atp5f1b.S (ATP synthase subunit beta), Xenopus laevis

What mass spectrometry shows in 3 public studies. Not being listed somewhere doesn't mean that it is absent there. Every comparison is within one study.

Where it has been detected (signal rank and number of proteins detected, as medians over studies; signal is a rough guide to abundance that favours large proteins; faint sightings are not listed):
blastomeres — no. 49 of 100 (1 study)
animal cap blastomeres — no. 280 of 740 (1 study)

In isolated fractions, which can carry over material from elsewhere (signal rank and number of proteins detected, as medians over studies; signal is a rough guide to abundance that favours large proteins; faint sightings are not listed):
D11 blastomere, aspirated subcellular portion — no. 220 of 1200 (1 study)